**Homo sapiens YWHAQ, 14-3-3 protein theta [P27348] (entries 1 to 283 of 1419)**

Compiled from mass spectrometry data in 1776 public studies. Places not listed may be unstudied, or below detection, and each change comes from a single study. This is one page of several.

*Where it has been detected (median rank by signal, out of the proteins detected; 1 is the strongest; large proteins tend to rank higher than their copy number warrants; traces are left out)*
- HMC3 cells; #32 of 8200 (1 study)
- CD8+ CAR-T cells; #36 of 6400 (1 study)
- iPSC-derived midbrain dopaminergic neurons; #39 of 6800 (2 studies)
- neurons; #42 of 5800 (1 study)
- intrahepatic cholangiocarcinoma cell lines; #31 of 2700 (1 study)
- MAST109 cells; #62 of 8700 (1 study)
- HMEC-1 cells; #39 of 3300 (1 study)
- double-positive cells; #52 of 5800 (1 study)
- A549 cells (Homo sapiens with Simian adenovirus Y25 with Severe acute respiratory syndrome coronavirus 2); #56 of 6400 (1 study)
- brain organoids (Homo sapiens with Oropouche virus); #51 of 5200 (1 study)
- KCNR cells; #66 of 8700 (1 study)
- monocyte-derived mature dendritic cells; #46 of 3900 (1 study)
- telencephalic organoids; #61 of 5900 (1 study)
- Mast97 cells; #75 of 8700 (1 study)
- SK-N-BE(2)-C cells; #57 of 4700 (1 study)
- HGEK-16 gingival keratinocytes (Homo sapiens with Aggregatibacter aphrophilus); #48 of 3300 (1 study)
- CD4+ CAR-T cells; #60 of 5100 (1 study)
- entorhinal cortex; #59 of 4800 (1 study)
- HGEK-16 gingival keratinocytes (Homo sapiens with Aggregatibacter actinomycetemcomitans); #49 of 3300 (1 study)
- iPSC-derived dopaminergic neurons; #80 of 8800 (1 study)
- H1975 cells; #47 of 3000 (1 study)
- KGN cells; #55 of 4100 (3 studies, 26 to 150)
- LPS141 cells; #71 of 6600 (1 study)
- BJ fibroblasts; #44 of 2500 (1 study)
- SEM cells; #80 of 8100 (1 study)
- LNCaP AI cells; #73 of 6700 (1 study)
- menstrual blood-derived mesenchymal stem cells; #32 of 1300 (1 study)
- HGEK-16 gingival keratinocytes (Homo sapiens with Aggregatibacter aphrophilus with Aggregatibacter actinomycetemcomitans); #53 of 3300 (1 study)
- hippocampal graft (Homo sapiens with Mus musculus); #82 of 7600 (1 study)
- endometrium; #61 of 4000 (1 study)
- A549 cells (Homo sapiens with Influenza B virus); #71 of 5300 (1 study)
- mature monocyte-derived dendritic cells (Homo sapiens with human herpesvirus 1); #60 of 3800 (1 study)
- mature monocyte-derived dendritic cells (Homo sapiens with human herpesvirus 2); #61 of 3800 (1 study)
- mature monocyte-derived dendritic cells; #61 of 3800 (1 study)
- colon cancer cells; #78 of 6100 (1 study)
- HMy2.C1R cells; #88 of 7700 (1 study)
- brainstem organoids; #55 of 3000 (1 study)
- epithelial cells; #54 of 2900 (1 study)
- Huh7 cells (Homo sapiens with Zika virus); #43 of 1800 (1 study)
- HGEK-16 gingival keratinocytes; #57 of 3100 (1 study)
- cortical neurons; #48 of 2200 (1 study)
- monocyte-derived mature dendritic cells (Homo sapiens with Human alphaherpesvirus 2); #65 of 3900 (1 study)
- monocyte-derived mature dendritic cells (Homo sapiens with Human alphaherpesvirus 1); #67 of 3900 (1 study)
- PANC-1 cells; #66 of 3800 (10 studies, middle half 64 to 160)
- induced neurons; #87 of 5900 (5 studies, 59 to 1500)
- RD cells; #100 of 7700 (2 studies, 88 to 110)
- Huh7 cells (Homo sapiens with Poliovirus); #49 of 1800 (1 study)
- pancreatic cancer cells; #92 of 6300 (3 studies, 55 to 1300)
- hTERT RPE-1 cells; #100 of 7100 (3 studies, 85 to 260)
- CA1 region of hippocampus; #88 of 5300 (1 study)
- medulla oblongata; #67 of 2900 (1 study)
- frontal lobe; #68 of 3000 (1 study)
- perirhinal cortex; #88 of 4900 (1 study)
- Huh7 xenograft tumor (Homo sapiens with Mus musculus); #86 of 4400 (1 study)
- H460 cells; #90 of 4800 (2 studies, 45 to 140)
- neural progenitor cells; #99 of 5700 (5 studies, 78 to 210)
- organotypic epidermis; #110 of 6700 (1 study)
- SeAx cells; #79 of 3500 (1 study)
- neuroepithelial stem cells; #78 of 3200 (1 study)
- germinal vesicle oocytes; #110 of 6000 (1 study)
- LN-18 cells; #66 of 2300 (1 study)
- H9 embryonic stem cells; #94 of 4600 (1 study)
- hCMEC/D3 cells; #100 of 5500 (2 studies, 94 to 110)
- parietal cortex; #85 of 3700 (1 study)
- olfactory neuroepithelial cells; #76 of 2900 (1 study)
- PSN1 cells; #130 of 8900 (1 study)
- neural stem cell spheroids; #73 of 2600 (1 study)
- HPAF-II cells; #74 of 2700 (3 studies, 71 to 190)
- Jurkat cells; #100 of 5000 (18 studies, middle half 72 to 190)
- HSMM-C3 cells; #93 of 4100 (1 study)
- T2 cells; #100 of 4700 (1 study)
- MFM223 and MDA-MB-231 cells; #120 of 6900 (1 study)
- MIA PaCa-2 cells; #100 of 5000 (12 studies, middle half 67 to 190)
- A-498 cells; #110 of 5300 (2 studies, 90 to 130)
- PANC-1 and stellate cell co-culture; #70 of 2200 (1 study)
- Ewing sarcoma cells; #130 of 7300 (1 study)
- SK-MEL-2 cells; #120 of 6600 (1 study)
- ovary; #92 of 3600 (2 studies, 70 to 110)
- placenta barrier model; #130 of 7000 (1 study)
- SK-N-BE(2) cells; #130 of 6600 (2 studies, 120 to 130)
- HEK293A cells; #100 of 4400 (1 study)
- NALM-6 cells; #140 of 8100 (1 study)
- differentiated neurons; #89 of 3200 (1 study)
- 2-cell embryo; #120 of 6100 (1 study)
- LX-2 cells; #140 of 7300 (2 studies, 110 to 160)
- MD55A3 cells; #140 of 7700 (1 study)
- HFFF2 cells (Homo sapiens with Human betaherpesvirus 5); #130 of 6800 (1 study)
- A375R cells; #120 of 5600 (1 study)
- Huh7 cells (Homo sapiens with Dengue virus); #69 of 1800 (1 study)
- LGG275 astrocytoma cells; #120 of 5300 (1 study)
- NT2-D1 cells; #110 of 4800 (1 study)
- glioma stem cells; #140 of 7000 (3 studies, 78 to 580)
- SW480 and SW620 cells; #99 of 3700 (1 study)
- LOUCY cells; #100 of 3600 (1 study)
- RCC4 cells; #130 of 6300 (1 study)
- patient-derived glioblastoma cells; #110 of 4100 (1 study)
- mammary epithelial and breast cancer cell lines; #110 of 4300 (1 study)
- U-87 MG cells; #120 of 5200 (4 studies, 86 to 220)
- EGI-1 cells; #130 of 5800 (1 study)
- OVCAR-8 cells; #130 of 6000 (3 studies, 68 to 780)
- blastocyst; #130 of 5800 (1 study)
- differentiated SH-SY5Y cells; #62 of 1300 (1 study)
- AMO-1 cells; #110 of 3900 (2 studies, 23 to 190)
- pancreatic cancer cell lines; #100 of 3500 (1 study)
- myoblasts (Homo sapiens with Zika virus); #98 of 3300 (1 study)
- 451Lu cells; #110 of 4000 (1 study)
- GAMG cells; #140 of 7000 (2 studies, 130 to 160)
- iPSC-derived cortical neurons; #130 of 5500 (2 studies, 70 to 190)
- neural stem cells; #160 of 8400 (2 studies, 66 to 250)
- HFFF2 cells; #140 of 6700 (1 study)
- gingival fibroblasts (Homo sapiens with Human alphaherpesvirus 1); #130 of 5200 (1 study)
- U251 cells; #130 of 5400 (3 studies, 85 to 210)
- A1847 cells; #120 of 4400 (1 study)
- intestinal epithelial cell monolayers; #130 of 5500 (1 study)
- dental pulp stem cells; #120 of 4400 (1 study)
- ERα-CALUX cells; #120 of 4700 (1 study)
- SNU-475 cells; #58 of 1000 (1 study)
- SK-MEL-147 cells; #160 of 8000 (1 study)
- tumor interstitial fluid; #68 of 1400 (2 studies, 63 to 72)
- SH-SY5Y cells; #160 of 7100 (16 studies, middle half 70 to 270)
- HEK293 Flp-In cells; #170 of 8400 (1 study)
- dorsolateral prefrontal cortex; #100 of 2800 (1 study)
- induced regulatory T cells; #110 of 3500 (1 study)
- iPSC-derived midbrain progenitor cells; #160 of 6700 (1 study)
- RH36 cells; #120 of 4300 (1 study)
- NCI-H2030 cells; #140 of 5600 (2 studies, 91 to 200)
- myoblasts; #100 of 2700 (2 studies, 75 to 130)
- differentiated neural progenitor cells; #150 of 5900 (1 study)
- luminal progenitor cells; #150 of 5800 (1 study)
- LP-1 cells; #180 of 8100 (1 study)
- SW480 cells; #160 of 6500 (9 studies, middle half 120 to 180)
- NT2 cells; #150 of 6100 (2 studies, 57 to 250)
- pluripotent stem cell-derived neurons; #120 of 4100 (1 study)
- pluripotent stem cells; #150 of 5600 (1 study)
- MDA-MB-436 cells; #80 of 1600 (1 study)
- jejunal enteroids; #160 of 6700 (1 study)
- BeWo b30 cells; #130 of 4000 (1 study)
- NCI-H1650 cells; #120 of 3300 (1 study)
- JJN-3 cells; #190 of 8400 (1 study)
- RS4;11 cells; #160 of 5800 (1 study)
- olfactory bulb; #110 of 3000 (2 studies, 89 to 140)
- SK-N-BE(2) cells (Homo sapiens with Human alphaherpesvirus 3); #150 of 5600 (1 study)
- lentoid bodies; #190 of 8700 (1 study)
- synovial fibroblasts; #97 of 2200 (3 studies, 86 to 240)
- bone marrow mesenchymal progenitor cells; #120 of 3500 (1 study)
- myotubes; #110 of 2500 (3 studies, 62 to 300)
- HEK293T cells (Homo sapiens with Human immunodeficiency virus 2); #61 of 820 (1 study)
- memory T cells; #160 of 5500 (1 study)
- AC16 cells; #170 of 6500 (2 studies, 160 to 190)
- cerebral organoids; #160 of 5400 (9 studies, middle half 99 to 180)
- skin organoid epidermis; #180 of 7100 (1 study)
- A549-ACE2 cells (Homo sapiens with Severe acute respiratory syndrome-related coronavirus); #160 of 5700 (1 study)
- OV81.2 cells; #180 of 7200 (1 study)
- cholangiocytes; #190 of 7500 (1 study)
- QBI-293 cells; #180 of 7000 (1 study)
- mobilized peripheral blood CD34+ cells; #200 of 8300 (1 study)
- neuroblastoma cells; #87 of 1600 (3 studies, 62 to 260)
- cortical organoids; #150 of 4800 (5 studies, 54 to 610)
- testicular peritubular cells; #110 of 2600 (2 studies, 80 to 140)
- cultured cancer cells; #200 of 8300 (1 study)
- DKFZ-BT40 cells; #170 of 5600 (1 study)
- patient-derived tumoroids; #180 of 6600 (1 study)
- stem cell-derived cardiomyocyte aggregates; #140 of 4000 (1 study)
- BT-474 cells; #170 of 5800 (4 studies, 44 to 290)
- lymphoma cell lines; #220 of 9100 (1 study)
- A549 cells; #180 of 6200 (33 studies, middle half 120 to 320)
- Ramos cells; #150 of 4500 (5 studies, 21 to 220)
- NUGC cells; #110 of 2200 (1 study)
- bone marrow stromal stem cells; #140 of 3700 (1 study)
- Flp-In 293 cells; #200 of 7700 (1 study)
- Merkel cell carcinoma xenograft tumor (Homo sapiens with Mus musculus); #240 of 11000 (1 study)
- thymus; #130 of 3100 (1 study)
- anus; #120 of 2600 (1 study)
- brainstem; #150 of 4000 (1 study)
- WaGa cells (Homo sapiens with Merkel cell polyomavirus); #150 of 4200 (1 study)
- BEAS-2B cells; #120 of 2500 (3 studies, 10 to 140)
- HepAD38 cells; #160 of 4400 (1 study)
- high-grade glioma; #140 of 3500 (2 studies, 110 to 170)
- OECM-1 cells; #190 of 6700 (1 study)
- iPSC-derived neurons; #200 of 6800 (6 studies, 51 to 1500)
- MRC-5 cells (Homo sapiens with Simian adenovirus Y25 with Severe acute respiratory syndrome coronavirus 2); #180 of 5900 (1 study)
- HFF-1 cells (Homo sapiens with Monkeypox virus); #130 of 3000 (1 study)
- OVCAR-3 cells; #200 of 7300 (3 studies, 130 to 260)
- HK-2 cells; #160 of 4600 (2 studies)
- BLM cells; #210 of 7700 (1 study)
- KBM-7 cells; #210 of 7500 (1 study)
- paraganglioma; #140 of 3500 (1 study)
- OPM-2 cells; #220 of 8100 (1 study)
- HFE cells; #100 of 1700 (1 study)
- HEK293T cells (Homo sapiens with Human immunodeficiency virus 1); #69 of 800 (1 study)
- alveolar type 2 epithelial cells; #120 of 2600 (1 study)
- HT-1080 cells; #180 of 5000 (5 studies, 57 to 550)
- H292 cells; #100 of 1700 (1 study)
- HPB-ALL cells; #140 of 3200 (1 study)
- T cells; #150 of 3700 (7 studies, 60 to 640)
- MelJuSo cells; #180 of 5000 (2 studies, 160 to 200)
- CD8+ T cells; #110 of 2100 (5 studies, 54 to 320)
- pancreatic ductal adenocarcinoma xenograft (Homo sapiens with Mus musculus); #130 of 2800 (1 study)
- HAP1 cells; #210 of 7000 (11 studies, middle half 140 to 440)
- SQ20B cells; #140 of 3200 (1 study)
- trophectoderm-like cells; #240 of 8600 (1 study)
- HEK293T cells (Homo sapiens with Severe acute respiratory syndrome coronavirus 2); #180 of 5200 (1 study)
- H1299 cells; #220 of 7300 (3 studies, 78 to 470)
- adipose-derived stem cells; #140 of 3100 (1 study)
- kidney tubular epithelial cells; #240 of 9200 (1 study)
- skeletal muscle organoids; #77 of 920 (1 study)
- A431/CCKBR cells; #150 of 3500 (1 study)
- RPE1 cells; #140 of 3000 (6 studies, 46 to 370)
- temporal cortex; #180 of 4800 (2 studies, 120 to 240)
- HPNE cells; #130 of 2600 (2 studies, 110 to 150)
- NIH:OVCAR-3 cells; #180 of 4900 (1 study)
- hepatic progenitor cells; #150 of 3400 (1 study)
- BE(2)-C cells; #190 of 5400 (2 studies, 63 to 320)
- HBEC3-KT cells; #180 of 4600 (1 study)
- dentate gyrus; #180 of 4900 (1 study)
- HFFF-TERT fibroblasts (Homo sapiens with human cytomegalovirus); #200 of 5800 (1 study)
- 1321N1 cells; #270 of 11000 (1 study)
- iPSC-derived neural cells; #240 of 8300 (1 study)
- aortic smooth muscle cells; #190 of 5300 (1 study)
- A549-ACE2 cells (Homo sapiens with Severe acute respiratory syndrome coronavirus 2); #200 of 5700 (3 studies, 180 to 390)
- KARPAS-45 cells; #160 of 3400 (1 study)
- BJ-5ta cells; #220 of 6400 (1 study)
- liver metastasis; #220 of 7000 (1 study)
- SW48 cells; #160 of 3400 (1 study)
- activated CD4+ T cells; #160 of 3400 (1 study)
- iPSC-derived podocytes; #160 of 3400 (1 study)
- brain; #180 of 4300 (6 studies, 120 to 240)
- P12-ICHIKAWA cells; #160 of 3300 (1 study)
- granulosa cells; #170 of 4000 (4 studies, 120 to 180)
- RPTEC/TERT1 cells; #160 of 3300 (2 studies, 140 to 180)
- IMR-32 cells; #160 of 3200 (1 study)
- midbrain organoids; #180 of 4400 (2 studies, 45 to 320)
- amygdala; #120 of 1700 (1 study)
- HFF-1 cells; #190 of 4700 (4 studies, 120 to 270)
- ovarian tumor; #240 of 7300 (3 studies, 190 to 510)
- lung microvascular endothelial cells; #190 of 4600 (1 study)
- MRC-5 cells; #170 of 3500 (3 studies, 61 to 170)
- urothelial cells (Homo sapiens with BK polyomavirus); #240 of 7500 (1 study)
- maternal-fetal contact region; #98 of 1200 (1 study)
- LUHMES cells; #190 of 4700 (2 studies, 130 to 260)
- dermal fibroblasts; #210 of 5300 (10 studies, middle half 130 to 380)
- cerebellum; #170 of 3700 (5 studies, 120 to 290)
- SKOV3-IP1 cells; #220 of 6300 (1 study)
- head and neck squamous cell carcinoma tumor; #270 of 9200 (1 study)
- SUP-T1 cells; #150 of 2700 (2 studies, 110 to 180)
- MDA-MB-468 cells; #210 of 5600 (5 studies, 130 to 360)
- SK-MEL-28 cells; #240 of 7000 (2 studies, 220 to 260)
- HCT-15 cells; #220 of 5900 (2 studies, 110 to 320)
- pancreatic neuroendocrine neoplasm; #240 of 7000 (1 study)
- cardiac organoids; #210 of 5200 (2 studies, 170 to 240)
- keratinocytes; #180 of 4100 (6 studies, 100 to 380)
- SiHa cells; #110 of 1400 (1 study)
- leukemic stem/progenitor cells; #260 of 7800 (1 study)
- A549-ACE2 cells; #220 of 5700 (3 studies, 150 to 400)
- jejunal mucosa; #230 of 6400 (1 study)
- H1688 cells; #140 of 2200 (1 study)
- U937 cells; #210 of 5400 (6 studies, 69 to 430)
- C-33 A cells; #110 of 1400 (1 study)
- hESC-derived organoids; #250 of 7200 (1 study)
- hippocampus; #190 of 4100 (4 studies, 90 to 300)
- pancreatic stellate cells; #150 of 2600 (2 studies, 110 to 190)
- A375 cells; #220 of 5600 (16 studies, middle half 160 to 280)
- PL45 cells; #150 of 2500 (1 study)
- bronchial epithelial cells; #180 of 3700 (3 studies, 99 to 380)
- foreskin fibroblasts; #160 of 3000 (3 studies, 150 to 850)
- umbilical vein endothelial cells; #190 of 4100 (6 studies, 130 to 790)
- induced pluripotent stem cells; #250 of 7000 (20 studies, middle half 170 to 380)
- ECRF24 cells; #170 of 3300 (1 study)
- urothelial cells; #260 of 7500 (1 study)
- colorectal cancer organoids; #210 of 4600 (4 studies, 41 to 1100)
- JeKo-1 cells; #220 of 5500 (1 study)
- MCF7 cells; #190 of 4100 (38 studies, middle half 140 to 320)
- Ewing sarcoma xenograft tumors (Homo sapiens with Mus musculus); #230 of 5600 (1 study)
- PEER cells; #180 of 3400 (1 study)
- H4 neuroglioma cells; #180 of 3500 (1 study)
- teratoma; #180 of 3400 (1 study)
- ABC-1 cells; #180 of 3300 (1 study)
- NCM460 cells; #110 of 1300 (1 study)
- MOLT-4 cells; #230 of 5600 (2 studies, 210 to 250)
- HCC827 cells; #210 of 4500 (2 studies, 110 to 300)
- MNT-1 cells; #240 of 5800 (2 studies, 180 to 290)
- astrocytes; #200 of 4000 (3 studies, 140 to 810)
- Caki-2 cells; #140 of 2100 (2 studies, 130 to 150)